# Plasmodium falciparum PF3D7_1453000 (Uncharacterized protein)

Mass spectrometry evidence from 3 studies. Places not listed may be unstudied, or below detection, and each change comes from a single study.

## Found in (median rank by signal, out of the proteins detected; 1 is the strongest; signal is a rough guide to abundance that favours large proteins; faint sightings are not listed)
asexual blood stage (Plasmodium falciparum with Homo sapiens)	rank 2000 of 5900 (1 study)
cultured cells	rank 1800 of 3800 (2 studies, 1700 to 1800)
gametocytes	rank 2200 of 4300 (1 study)